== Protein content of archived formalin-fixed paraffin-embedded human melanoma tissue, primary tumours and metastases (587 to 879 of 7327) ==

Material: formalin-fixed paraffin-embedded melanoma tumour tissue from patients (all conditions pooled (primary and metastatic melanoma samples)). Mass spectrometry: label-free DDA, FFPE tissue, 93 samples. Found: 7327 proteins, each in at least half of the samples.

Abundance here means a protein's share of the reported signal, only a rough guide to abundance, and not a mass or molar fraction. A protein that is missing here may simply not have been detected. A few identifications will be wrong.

587. SHMT2; 0.031%
588. PSMD1; 0.031%
589. VPS33B; 0.031%
590. HLA-DRA; 0.031%
591. MAPK1; 0.031%
592. EIF3L; 0.031%
593. DNM2; 0.031%
594. GLS; 0.031%
595. PML; 0.031%
596. ITGB1; 0.031%
597. ARHGEF7; 0.03%
598. PLIN3; 0.03%
599. IARS1; 0.03%
600. ENO2; 0.03%
601. PSMD11; 0.03%
602. RAP1B; 0.03%
603. HEXB; 0.03%
604. NCLN; 0.03%
605. ITIH4; 0.03%
606. AP2M1; 0.03%
607. RABEP1; 0.03%
608. HMGB1; 0.03%
609. SEC22B; 0.03%
610. EIF5A; 0.03%
611. UGGT1; 0.03%
612. NSF; 0.03%
613. EIF3C; 0.029%
614. ARHGDIA; 0.029%
615. TPP1; 0.029%
616. SERBP1; 0.029%
617. DPP3; 0.029%
618. AIFM1; 0.029%
619. RAD50; 0.029%
620. HSPE1; 0.029%
621. ALDH7A1; 0.029%
622. EML4; 0.029%
623. RAB11B; 0.029%
624. SRSF1; 0.029%
625. CALM3; 0.029%
626. NASP; 0.029%
627. DDX3X; 0.029%
628. RALYL; 0.029%
629. SLC33A1; 0.029%
630. DDX46; 0.029%
631. RPL14; 0.029%
632. AKR1A1; 0.029%
633. MECP2; 0.029%
634. DDX17; 0.029%
635. PRRC2C; 0.028%
636. HNRNPL; 0.028%
637. SRSF7; 0.028%
638. DNM1L; 0.028%
639. PTPN6; 0.028%
640. WASHC4; 0.028%
641. RPL10A; 0.028%
642. RCC2; 0.028%
643. ARHGDIB; 0.028%
644. UQCRC2; 0.028%
645. TXN; 0.028%
646. LASP1; 0.028%
647. APRT; 0.028%
648. RPN2; 0.028%
649. EEF1D; 0.028%
650. LONP1; 0.028%
651. MCM2; 0.028%
652. TRAP1; 0.028%
653. EHD1; 0.028%
654. ACSL3; 0.028%
655. STMN1; 0.028%
656. PLS3; 0.028%
657. HSD17B4; 0.028%
658. ALDH6A1; 0.028%
659. FH; 0.028%
660. LGALS3BP; 0.028%
661. PSAP; 0.028%
662. CLTB; 0.028%
663. ALDH18A1; 0.028%
664. USO1; 0.027%
665. ITPR3; 0.027%
666. CNN3; 0.027%
667. FAM120A; 0.027%
668. HSPA12B; 0.027%
669. DNAJC13; 0.027%
670. COL7A1; 0.027%
671. AKAP13; 0.027%
672. DECR1; 0.027%
673. KARS1; 0.027%
674. NAA15; 0.027%
675. SHFL; 0.027%
676. RPL17; 0.027%
677. PAICS; 0.027%
678. H3C1; 0.027%
679. TJP1; 0.027%
680. RTCB; 0.026%
681. CMA1; 0.026%
682. ILF2; 0.026%
683. ATP6V1E1; 0.026%
684. PSMC4; 0.026%
685. SDAD1; 0.026%
686. MX1; 0.026%
687. DHX15; 0.026%
688. F2; 0.026%
689. SAFB; 0.026%
690. CTNND1; 0.026%
691. PRKAR2A; 0.026%
692. HNRNPA3; 0.026%
693. RPS20; 0.026%
694. RPL12; 0.026%
695. FLNC; 0.026%
696. MAP1B; 0.026%
697. ATP5PB; 0.026%
698. HNRNPF; 0.026%
699. CSTB; 0.026%
700. XPO1; 0.026%
701. SYNCRIP; 0.026%
702. ACADM; 0.026%
703. AMPD2; 0.026%
704. KRT77; 0.026%
705. ATAD3A; 0.026%
706. APEX1; 0.026%
707. DLST; 0.025%
708. SRSF6; 0.025%
709. EIF2S2; 0.025%
710. DOCK2; 0.025%
711. PGM1; 0.025%
712. EIF3B; 0.025%
713. AGL; 0.025%
714. PRDX5; 0.025%
715. RPL13A; 0.025%
716. SQOR; 0.025%
717. RPL10; 0.025%
718. COPB2; 0.025%
719. NOP56; 0.025%
720. MYH14; 0.025%
721. LRPAP1; 0.025%
722. ANXA3; 0.025%
723. NUP210; 0.025%
724. GBP1; 0.025%
725. PSMD3; 0.025%
726. AFG3L2; 0.025%
727. MPZ; 0.025%
728. PRDX3; 0.025%
729. HSPH1; 0.025%
730. KRT18; 0.025%
731. PTPN1; 0.025%
732. C5; 0.025%
733. MARS1; 0.025%
734. SMARCC2; 0.025%
735. SSB; 0.025%
736. BGN; 0.025%
737. EIF2S3; 0.025%
738. UQCRFS1; 0.025%
739. PLOD3; 0.024%
740. FMNL1; 0.024%
741. MYO1B; 0.024%
742. ETFB; 0.024%
743. MOV10; 0.024%
744. CTTN; 0.024%
745. TARS1; 0.024%
746. ANP32A; 0.024%
747. KIF5B; 0.024%
748. OGN; 0.024%
749. QDPR; 0.024%
750. EFTUD2; 0.024%
751. A1BG; 0.024%
752. FTH1; 0.024%
753. COL4A1; 0.024%
754. RUVBL2; 0.024%
755. HDGF; 0.024%
756. GART; 0.024%
757. PFKP; 0.024%
758. CDCP1; 0.024%
759. CCAR2; 0.024%
760. APMAP; 0.024%
761. CTNNB1; 0.024%
762. ECM1; 0.024%
763. COPB1; 0.024%
764. SERPINB3; 0.024%
765. TMA16; 0.024%
766. ACAA2; 0.023%
767. PSME2; 0.023%
768. CYB5R1; 0.023%
769. TUBB3; 0.023%
770. GLO1; 0.023%
771. BZW2; 0.023%
772. B2M; 0.023%
773. CPT2; 0.023%
774. OPA1; 0.023%
775. LAMA4; 0.023%
776. GMPR; 0.023%
777. IVL; 0.023%
778. MIF; 0.023%
779. ANXA11; 0.023%
780. GBF1; 0.023%
781. KHSRP; 0.023%
782. COLGALT1; 0.023%
783. FLOT1; 0.023%
784. KNG1; 0.023%
785. RPS14; 0.023%
786. RPL28; 0.023%
787. VASP; 0.023%
788. SAMM50; 0.023%
789. MOGS; 0.023%
790. TRIM28; 0.023%
791. RBBP7; 0.023%
792. UQCRB; 0.023%
793. RALY; 0.023%
794. FOXK1; 0.022%
795. ARHGEF2; 0.022%
796. MCM6; 0.022%
797. DRG2; 0.022%
798. AK1; 0.022%
799. BCAP31; 0.022%
800. CFB; 0.022%
801. ATP13A1; 0.022%
802. GIT2; 0.022%
803. EIF4A2; 0.022%
804. ANXA7; 0.022%
805. SUCLG2; 0.022%
806. ELMO1; 0.022%
807. MEMO1; 0.022%
808. DSTN; 0.022%
809. STXBP1; 0.022%
810. PRKAR1A; 0.022%
811. PRPF6; 0.022%
812. PAFAH1B1; 0.022%
813. TNS1; 0.022%
814. MYL12B; 0.022%
815. UGDH; 0.022%
816. STXBP3; 0.022%
817. UPF1; 0.022%
818. SERPINF1; 0.022%
819. WASHC5; 0.022%
820. OLA1; 0.022%
821. ATP6V0A1; 0.022%
822. HLA-A; 0.022%
823. CALU; 0.022%
824. NDUFS1; 0.022%
825. RECQL; 0.022%
826. WIPF1; 0.022%
827. BCLAF1; 0.022%
828. DTYMK; 0.022%
829. PSMA3; 0.022%
830. UBA2; 0.022%
831. DDOST; 0.022%
832. PSMD13; 0.022%
833. GSR; 0.022%
834. MPRIP; 0.022%
835. BAG3; 0.022%
836. SF3A3; 0.022%
837. MYO9B; 0.022%
838. COX4I1; 0.022%
839. RPL27; 0.021%
840. COL15A1; 0.021%
841. MNDA; 0.021%
842. ETFA; 0.021%
843. NFS1; 0.021%
844. RRP12; 0.021%
845. EXOC4; 0.021%
846. TMOD3; 0.021%
847. LIMA1; 0.021%
848. PPP1R12A; 0.021%
849. SET; 0.021%
850. IPO5; 0.021%
851. CORO1C; 0.021%
852. SWAP70; 0.021%
853. IGF2R; 0.021%
854. FNBP1; 0.021%
855. RPL23; 0.021%
856. SEPTIN7; 0.021%
857. CLIC4; 0.021%
858. HNRNPUL1; 0.021%
859. ASAH1; 0.021%
860. YARS1; 0.021%
861. ATP5F1C; 0.021%
862. ATP2A3; 0.021%
863. RBM14; 0.021%
864. ARL6IP5; 0.021%
865. CCDC187; 0.021%
866. TRIM25; 0.021%
867. RDX; 0.021%
868. PRPH; 0.021%
869. SEC24C; 0.021%
870. ZYX; 0.02%
871. COPG2; 0.02%
872. INPP5D; 0.02%
873. UBE2I; 0.02%
874. S100A7; 0.02%
875. STK10; 0.02%
876. VDAC2; 0.02%
877. PDS5B; 0.02%
878. CAPN2; 0.02%
879. ANK1; 0.02%